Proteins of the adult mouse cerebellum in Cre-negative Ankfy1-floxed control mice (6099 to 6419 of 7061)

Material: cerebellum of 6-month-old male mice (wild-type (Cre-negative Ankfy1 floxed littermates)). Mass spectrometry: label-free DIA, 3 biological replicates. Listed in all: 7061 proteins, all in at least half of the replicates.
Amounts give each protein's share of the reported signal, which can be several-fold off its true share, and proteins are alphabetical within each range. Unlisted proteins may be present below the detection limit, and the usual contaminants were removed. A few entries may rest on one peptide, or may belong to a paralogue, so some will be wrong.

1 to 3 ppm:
symbol,protein id,protein
Abca9,Q8K449,ATP-binding cassette sub-family A member 9
Abcb6,Q9DC29,ATP-binding cassette sub-family B member 6
Abcd1,P48410,ATP-binding cassette sub-family D member 1
Abcd4,O89016,Lysosomal cobalamin transporter ABCD4
Abhd13,Q80UX8,Protein ABHD13
Accs,A2AIG8,1-aminocyclopropane-1-carboxylate synthase-like protein 1
Acsl4,Q9QUJ7,Long-chain-fatty-acid--CoA ligase 4
Actr8,Q8R2S9,Actin-related protein 8
Acvr1c,Q8K348,Activin receptor type-1C
Adat3,Q6PAT0,Probable inactive tRNA-specific adenosine deaminase-like protein 3
Adck5,Q80V03,Uncharacterized aarF domain-containing protein kinase 5
Adgrb2,Q8CGM1,Adhesion G protein-coupled receptor B2
Adgrl2,Q8JZZ7,Adhesion G protein-coupled receptor L2
Akap5,D3YVF0,A-kinase anchor protein 5
Aldh16a1,Q571I9,Aldehyde dehydrogenase family 16 member A1
Ankrd34b,Q3UUF8,Ankyrin repeat domain-containing protein 34B
Anxa1,P10107,Annexin A1
Aox1,O54754,Aldehyde oxidase 1
Ap4e1,Q80V94,AP-4 complex subunit epsilon-1
Apbb2,Q9DBR4,Amyloid beta precursor protein binding family B member 2
Apc2,Q9Z1K7,Adenomatous polyposis coli protein 2
Appbp2,Q9DAX9,Amyloid protein-binding protein 2
Arc,Q9WV31,Activity-regulated cytoskeleton-associated protein
Arhgap33,Q80YF9,Rho GTPase-activating protein 33
Arhgdib,Q61599,Rho GDP-dissociation inhibitor 2
Arhgef4,Q7TNR9,Rho guanine nucleotide exchange factor 4
Arid4b,A2CG63,AT-rich interactive domain-containing protein 4B
Atp11a,P98197,Phospholipid-transporting ATPase IH
Aven,Q9D9K3,Cell death regulator Aven
B3galt6,Q91Z92,"Beta-1,3-galactosyltransferase 6"
Banp,Q8VBU8,Protein BANP
Bbln,P58686,Bublin coiled-coil protein
Bbs4,Q8C1Z7,BBSome complex member BBS4
Bbx,Q8VBW5,HMG box transcription factor BBX
Bcar3,Q9QZK2,Breast cancer anti-estrogen resistance protein 3 homolog
Bfar,Q8R079,Bifunctional apoptosis regulator
Bgn,P28653,Biglycan
Bloc1s4,Q8VED2,Biogenesis of lysosome-related organelles complex 1 subunit 4
Bnip2,O54940,BCL2/adenovirus E1B 19 kDa protein-interacting protein 2
Borcs6,Q9D6W8,BLOC-1-related complex subunit 6
Camkmt,Q3U2J5,Calmodulin-lysine N-methyltransferase
Capn10,Q9ESK3,Calpain-10
Ccdc32,Q8BS39,Coiled-coil domain-containing protein 32
Ccdc85c,E9Q6B2,Coiled-coil domain-containing protein 85C
Ccp110,Q7TSH4,Centriolar coiled-coil protein of 110 kDa
Cdadc1,Q8BMD5,Cytidine and dCMP deaminase domain-containing protein 1
Cdh22,Q9WTP5,Cadherin-22
Cdk5r2,O35926,Cyclin-dependent kinase 5 activator 2
Cdyl,Q9WTK2,Chromodomain Y-like protein
Cep120,Q7TSG1,Centrosomal protein of 120 kDa
Cerk,Q8K4Q7,Ceramide kinase
Cfap20dc,Q6P2K3,Protein CFAP20DC
Cfap54,Q8C6S9,Cilia- and flagella-associated protein 54
Chac2,Q9CQG1,Putative glutathione-specific gamma-glutamylcyclotransferase 2
Chat,Q03059,Choline O-acetyltransferase
Chd5,A2A8L1,Chromodomain-helicase-DNA-binding protein 5
Chil4,Q91Z98,Chitinase-like protein 4
Cibar1,Q8BP22,CBY1-interacting BAR domain-containing protein 1
Clic6,Q8BHB9,Chloride intracellular channel protein 6
Clk3,O35492,Dual specificity protein kinase CLK3
Cog4,Q8R1U1,Conserved oligomeric Golgi complex subunit 4
Cog8,Q9JJA2,Conserved oligomeric Golgi complex subunit 8
Col6a1,Q04857,Collagen alpha-1(VI) chain
Col6a2,Q02788,Collagen alpha-2(VI) chain
Cry2,Q9R194,Cryptochrome-2
Csrp2,P97314,Cysteine and glycine-rich protein 2
D8Ertd738e,Q8R1F0,Leydig cell tumor 10 kDa protein homolog
Dcun1d4,Q8CCA0,DCN1-like protein 4
Dennd4c,A6H8H2,DENN domain-containing protein 4C
Dgkb,Q6NS52,Diacylglycerol kinase beta
Dimt1,Q9D0D4,Dimethyladenosine transferase
Dipk1a,Q9D6I7,Divergent protein kinase domain 1A
Dis3l,Q8C0S1,DIS3-like exonuclease 1
Dixdc1,Q80Y83,Dixin
Dmac2,Q9D7K5,Distal membrane-arm assembly complex protein 2
Dnajc17,Q91WT4,DnaJ homolog subfamily C member 17
Dnajc4,Q9D844,DnaJ homolog subfamily C member 4
Dpy19l3,Q71B07,Protein C-mannosyl-transferase DPY19L3
Dusp14,Q9JLY7,Dual specificity protein phosphatase 14
Eed,Q921E6,Polycomb protein EED
Eeig1,Q78T81,Early estrogen-induced gene 1 protein
Efhd1,Q9D4J1,EF-hand domain-containing protein D1
Elovl2,Q9JLJ4,Very long chain fatty acid elongase 2
Erbb4,Q61527,Receptor tyrosine-protein kinase erbB-4
Exoc3l4,Q6DIA2,Exocyst complex component 3-like protein 4
Exosc5,Q9CRA8,Exosome complex component RRP46
Fam110b,Q8C739,Protein FAM110B
Fars2,Q99M01,"Phenylalanine--tRNA ligase, mitochondrial"
Fbxl17,Q9QZN1,F-box/LRR-repeat protein 17
Fbxo42,Q6PDJ6,F-box only protein 42
Ferry3,Q91YN0,FERRY endosomal RAB5 effector complex subunit 3
Fkbp10,Q61576,Peptidyl-prolyl cis-trans isomerase FKBP10
Flt3,Q00342,Receptor-type tyrosine-protein kinase FLT3
Fmo2,Q8K2I3,Dimethylaniline monooxygenase [N-oxide-forming] 2
Foxred1,Q3TQB2,FAD-dependent oxidoreductase domain-containing protein 1
Gabpb1,Q00420,GA-binding protein subunit beta-1
Glrx,Q9QUH0,Glutaredoxin-1
Glrx2,Q923X4,"Glutaredoxin-2, mitochondrial"
Gnpat,P98192,Dihydroxyacetone phosphate acyltransferase
Gpat3,Q8C0N2,Glycerol-3-phosphate acyltransferase 3
Gpatch8,A2A6A1,G patch domain-containing protein 8
Gprasp1,Q5U4C1,G-protein coupled receptor-associated sorting protein 1
Gramd2b,Q6PEM6,GRAM domain-containing protein 2B
Grm8,P47743,Metabotropic glutamate receptor 8
Gsta2,P10648,Glutathione S-transferase A2
Gstm7,Q80W21,Glutathione S-transferase Mu 7
Gtpbp2,Q3UJK4,GTP-binding protein 2
Gtpbp8,Q9CY28,GTP-binding protein 8
Heatr5a,Q5PRF0,HEAT repeat-containing protein 5A
Hecw1,Q8K4P8,E3 ubiquitin-protein ligase HECW1
Hirip3,Q8BLH7,HIRA-interacting protein 3
Hpx,Q91X72,Hemopexin
Hsd17b7,O88736,3-keto-steroid reductase/17-beta-hydroxysteroid dehydrogenase 7
Ifit1,Q64282,Antiviral innate immune response effector IFIT1
Ift70a2,A2AKQ8,Intraflagellar transport protein 70A2
Inmt,P40936,Indolethylamine N-methyltransferase
Ino80,Q6ZPV2,Chromatin-remodeling ATPase INO80
Ints10,Q8K2A7,Integrator complex subunit 10
Kat6a,Q8BZ21,Histone acetyltransferase KAT6A
Kbtbd3,Q8BHI4,Kelch repeat and BTB domain-containing protein 3
Kcnb1,Q03717,Potassium voltage-gated channel subfamily B member 1
Kcnk1,O08581,Potassium channel subfamily K member 1
Kctd10,Q922M3,BTB/POZ domain-containing adapter for CUL3-mediated RhoA degradation protein 3
Kdm5a,Q3UXZ9,Lysine-specific demethylase 5A
Khdc4,Q3TCX3,KH homology domain-containing protein 4
Klf12,O35738,Krueppel-like factor 12
Klf13,Q9JJZ6,Krueppel-like factor 13
Klhdc10,Q6PAR0,Kelch domain-containing protein 10
Klhl36,Q8R124,Kelch-like protein 36
Klhl9,Q6ZPT1,Kelch-like protein 9
Lamc3,Q9R0B6,Laminin subunit gamma-3
Ldlrap1,Q8C142,Low density lipoprotein receptor adapter protein 1
Lpin1,Q91ZP3,Phosphatidate phosphatase LPIN1
Lrfn4,Q80XU8,Leucine-rich repeat and fibronectin type-III domain-containing protein 4
Lrrc8b,Q5DU41,Volume-regulated anion channel subunit LRRC8B
Lrrfip1,Q3UZ39,Leucine-rich repeat flightless-interacting protein 1
Lsg1,Q3UM18,Large subunit GTPase 1 homolog
Lsm11,Q8BUV6,U7 snRNA-associated Sm-like protein LSm11
Lsp1,P19973,Lymphocyte-specific protein 1
Lyar,Q08288,Cell growth-regulating nucleolar protein
Lyrm1,Q9CQB7,LYR motif-containing protein 1
Mafg,O54790,Transcription factor MafG
Map3k10,Q66L42,Mitogen-activated protein kinase kinase kinase 10
Map3k7,Q62073,Mitogen-activated protein kinase kinase kinase 7
Mark4,Q8CIP4,MAP/microtubule affinity-regulating kinase 4
Mcmbp,Q8R3C0,Mini-chromosome maintenance complex-binding protein
Mdc1,Q5PSV9,Mediator of DNA damage checkpoint protein 1
Mettl14,Q3UIK4,N(6)-adenosine-methyltransferase non-catalytic subunit METTL14
Mfhas1,Q3V1N1,Malignant fibrous histiocytoma-amplified sequence 1 homolog
Mfsd6,Q8CBH5,Major facilitator superfamily domain-containing protein 6
Mier1,Q5UAK0,Mesoderm induction early response protein 1
Mitf,Q08874,Microphthalmia-associated transcription factor
Mmtag2,Q99LX5,Multiple myeloma tumor-associated protein 2 homolog
Mospd1,Q8VEL0,Motile sperm domain-containing protein 1
Mphosph8,Q3TYA6,M-phase phosphoprotein 8
Mpzl1,Q3TEW6,Myelin protein zero-like protein 1
Mrc2,Q64449,C-type mannose receptor 2
Mre11,Q61216,Double-strand break repair protein MRE11
Mrm3,Q5ND52,"rRNA methyltransferase 3, mitochondrial"
Mtus1,Q5HZI1,Microtubule-associated tumor suppressor 1 homolog
N4bp1,Q6A037,NEDD4-binding protein 1
Nacc2,Q9DCM7,Nucleus accumbens-associated protein 2
Nalcn,Q8BXR5,Sodium leak channel NALCN
Ncoa2,Q61026,Nuclear receptor coactivator 2
Nfat5,Q9WV30,Nuclear factor of activated T-cells 5
Nfatc2ip,O09130,NFATC2-interacting protein
Ngdn,Q9DB96,Neuroguidin
Nicn1,Q9CQM0,Nicolin-1
Nkapl,Q5SZT7,NKAP-like protein
Nkrf,Q8BY02,NF-kappa-B-repressing factor
Nlgn1,Q99K10,Neuroligin-1
Nme7,Q9QXL8,Nucleoside diphosphate kinase homolog 7
Nr1d1,Q3UV55,Nuclear receptor subfamily 1 group D member 1
Nr2c2ap,Q3TV70,Nuclear receptor 2C2-associated protein
Nsmce2,Q91VT1,E3 SUMO-protein ligase NSE2
Nsrp1,Q5NCR9,Nuclear speckle splicing regulatory protein 1
Nsun6,Q7TS68,tRNA (cytosine(72)-C(5))-methyltransferase NSUN6
Ntng1,Q8R4G0,Netrin-G1
Nxt2,Q3UNA4,NTF2-related export protein 2
Orc4,O88708,Origin recognition complex subunit 4
P2rx4,Q9JJX6,P2X purinoceptor 4
Pacc1,Q9D771,Proton-activated chloride channel
Papss2,O88428,Bifunctional 3'-phosphoadenosine 5'-phosphosulfate synthase 2
Pard3,Q99NH2,Partitioning defective 3 homolog
Parg,O88622,Poly(ADP-ribose) glycohydrolase
Parn,Q8VDG3,Poly(A)-specific ribonuclease PARN
Pdcd11,Q6NS46,Protein RRP5 homolog
Pdcd2,P46718,Programmed cell death protein 2
Pde4a,O89084,"3',5'-cyclic-AMP phosphodiesterase 4A"
Peak1,Q69Z38,Inactive tyrosine-protein kinase PEAK1
Pex12,Q8VC48,Peroxisome assembly protein 12
Pex3,Q9QXY9,Peroxisomal biogenesis factor 3
Pex6,Q99LC9,Peroxisomal ATPase PEX6
Pex7,P97865,Peroxisomal targeting signal 2 receptor
Pgap4,Q91YV9,GPI-N-acetylgalactosamine transferase PGAP4
Pgcka1,Q99K99,PDCD10 and GCKIII kinases-associated protein 1
Pggt1b,Q8BUY9,Geranylgeranyl transferase type-1 subunit beta
Phka2,Q8BWJ3,"Phosphorylase b kinase regulatory subunit alpha, liver isoform"
Pias2,Q8C5D8,E3 SUMO-protein ligase PIAS2
Pigo,Q9JJI6,"GPI ethanolamine phosphate transferase 3, catalytic subunit"
Pkd2,O35245,Polycystin-2
Pld5,Q3UNN8,Inactive phospholipase D5
Poc5,Q9DBS8,Centrosomal protein POC5
Pot1,Q91WC1,Protection of telomeres protein 1
Ppp2r2b,Q6ZWR4,Serine/threonine-protein phosphatase 2A 55 kDa regulatory subunit B beta isoform
Prickle2,Q80Y24,Prickle-like protein 2
Procr,Q64695,Endothelial protein C receptor
Prom1,O54990,Prominin-1
Prox1,P48437,Prospero homeobox protein 1
Ptcd2,Q8R3K3,"Pentatricopeptide repeat-containing protein 2, mitochondrial"
Ptchd4,B9EKX1,Patched domain-containing protein 4
Ptk2b,Q9QVP9,Protein-tyrosine kinase 2-beta
Pwp2,Q8BU03,Periodic tryptophan protein 2 homolog
Pwwp2a,Q69Z61,PWWP domain-containing protein 2A
Q5EBG8,Q5EBG8,Uncharacterized protein C1orf50 homolog
Q91WD4,Q91WD4,UPF0415 protein C7orf25 homolog
Q9CPS8,Q9CPS8,Small membrane A-kinase anchor protein
Q9CYI0,Q9CYI0,Protein Njmu-R1
Q9CYS6,Q9CYS6,Uncharacterized protein C2orf72 homolog
Rab43,Q8CG50,Ras-related protein Rab-43
Rangrf,Q9JIB0,Ran guanine nucleotide release factor
Rbl2,Q64700,Retinoblastoma-like protein 2
Rbm24,D3Z4I3,RNA-binding protein 24
Rbm33,Q9CXK9,RNA-binding protein 33
Rbm45,Q8BHN5,RNA-binding protein 45
Renbp,P82343,N-acylglucosamine 2-epimerase
Rgcc,Q9DBX1,Regulator of cell cycle RGCC
Rgs12,Q8CGE9,Regulator of G-protein signaling 12
Rhof,Q8BYP3,Rho-related GTP-binding protein RhoF
Rhpn2,Q8BWR8,Rhophilin-2
Rigi,Q6Q899,Antiviral innate immune response receptor RIG-I
Rimkla,Q6PFX8,N-acetylaspartylglutamate synthase A
Rnaseh1,O70338,Ribonuclease H1
Rtn4r,Q99PI8,Reticulon-4 receptor
Rwdd2a,Q9D9S3,RWD domain-containing protein 2A
Samd12,Q0VE29,Sterile alpha motif domain-containing protein 12
Scnm1,Q8K136,Sodium channel modifier 1
Sec22a,Q8BH47,Vesicle-trafficking protein SEC22a
Secisbp2l,Q6A098,Selenocysteine insertion sequence-binding protein 2-like
Sema4c,Q64151,Semaphorin-4C
Sema6d,Q76KF0,Semaphorin-6D
Serpina1e,Q00898,Alpha-1-antitrypsin 1-5
Sgcd,P82347,Delta-sarcoglycan
Sh3bgr,Q9WUZ7,SH3 domain-binding glutamic acid-rich protein
Sharpin,Q91WA6,Sharpin
Shtn1,Q8K2Q9,Shootin-1
Sil1,Q9EPK6,Nucleotide exchange factor SIL1
Slain1,Q68FF7,SLAIN motif-containing protein 1
Slc6a8,Q8VBW1,Sodium- and chloride-dependent creatine transporter 1
Slco1a4,Q9EP96,Solute carrier organic anion transporter family member 1A4
Smap,Q9R0P4,Small acidic protein
Snn,P61807,Stannin
Snrnp35,Q9D384,U11/U12 small nuclear ribonucleoprotein 35 kDa protein
Sntb1,Q99L88,Beta-1-syntrophin
Snx13,Q6PHS6,Sorting nexin-13
Snx14,Q8BHY8,Sorting nexin-14
Snx33,Q4VAA7,Sorting nexin-33
Sp4,Q62445,Transcription factor Sp4
Speg,Q62407,Striated muscle-specific serine/threonine-protein kinase
Sphk1,Q8CI15,Sphingosine kinase 1
Sppl2b,Q3TD49,Signal peptide peptidase-like 2B
St8sia1,Q64687,"Alpha-N-acetylneuraminide alpha-2,8-sialyltransferase"
Stat2,Q9WVL2,Signal transducer and activator of transcription 2
Sumf1,Q8R0F3,Formylglycine-generating enzyme
Supt4h1a,P63271,Transcription elongation factor SPT4-A
Szt2,A2A9C3,KICSTOR complex protein SZT2
Taok3,Q8BYC6,Serine/threonine-protein kinase TAO3
Tbc1d10a,P58802,TBC1 domain family member 10A
Tbc1d7,Q9D0K0,TBC1 domain family member 7
Tcaf1,Q8BNE1,TRPM8 channel-associated factor 1
Tcf20,Q9EPQ8,Transcription factor 20
Tcp11l2,Q8K1H7,T-complex protein 11-like protein 2
Tdp1,Q8BJ37,Tyrosyl-DNA phosphodiesterase 1
Tex10,Q3URQ0,Testis-expressed protein 10
Tlk2,O55047,Serine/threonine-protein kinase tousled-like 2
Tmem108,Q8BHE4,Transmembrane protein 108
Tmem135,Q9CYV5,Transmembrane protein 135
Tmem151a,Q6GQT5,Transmembrane protein 151A
Tmem165,P52875,Putative divalent cation/proton antiporter TMEM165
Tmem168,Q91VX9,Transmembrane protein 168
Tmem231,Q3U284,Transmembrane protein 231
Tmem254,P0DN89,Transmembrane protein 254
Tnfrsf21,Q9EPU5,Tumor necrosis factor receptor superfamily member 21
Tnip1,Q9WUU8,TNFAIP3-interacting protein 1
Tnrc6a,Q3UHK8,Trinucleotide repeat-containing gene 6A protein
Traf2,P39429,TNF receptor-associated factor 2
Trak1,Q6PD31,Trafficking kinesin-binding protein 1
Trim56,Q80VI1,E3 ubiquitin-protein ligase TRIM56
Trmt1l,A2RSY6,tRNA (guanine(27)-N(2))-dimethyltransferase
Trmt2a,Q8BNV1,tRNA (uracil-5-)-methyltransferase homolog A
Tspyl1,O88852,Testis-specific Y-encoded-like protein 1
Tsr1,Q5SWD9,Pre-rRNA-processing protein TSR1 homolog
Tulp4,Q9JIL5,Tubby-related protein 4
Txndc16,Q7TN22,Thioredoxin domain-containing protein 16
Txnrd3,Q99MD6,Thioredoxin reductase 3
Ugdh,O70475,UDP-glucose 6-dehydrogenase
Ulk3,Q3U3Q1,Serine/threonine-protein kinase ULK3
Unc119,Q9Z2R6,Protein unc-119 homolog A
Usf1,Q61069,Upstream stimulatory factor 1
Usp29,Q9ES63,Ubiquitin carboxyl-terminal hydrolase 29
Usp6nl,Q80XC3,USP6 N-terminal-like protein
Utp18,Q5SSI6,U3 small nucleolar RNA-associated protein 18 homolog
Utp20,Q5XG71,Small subunit processome component 20 homolog
Wdcp,Q6NV72,WD repeat and coiled-coil-containing protein
Wdr19,Q3UGF1,WD repeat-containing protein 19
Wdr3,Q8BHB4,WD repeat-containing protein 3
Wdr35,Q8BND3,WD repeat-containing protein 35
Wdr59,Q8C0M0,GATOR2 complex protein WDR59
Wdr74,Q8VCG3,WD repeat-containing protein 74
Xrcc4,Q924T3,DNA repair protein XRCC4
Xylb,Q3TNA1,Xylulose kinase
Yipf6,Q8BR70,Protein YIPF6
Zbtb4,Q5F293,Zinc finger and BTB domain-containing protein 4
Zc3h13,E9Q784,Zinc finger CCCH domain-containing protein 13
Zdhhc9,P59268,Palmitoyltransferase ZDHHC9
Zfyve26,Q5DU37,Zinc finger FYVE domain-containing protein 26
Zgpat,Q8VDM1,Zinc finger CCCH-type with G patch domain-containing protein
Zkscan1,Q8BGS3,Zinc finger protein with KRAB and SCAN domains 1
Znf609,Q8BZ47,Zinc finger protein 609
Znf668,Q8K2R5,Zinc finger protein 668
Zng1,Q8VEH6,Zinc-regulated GTPase metalloprotein activator 1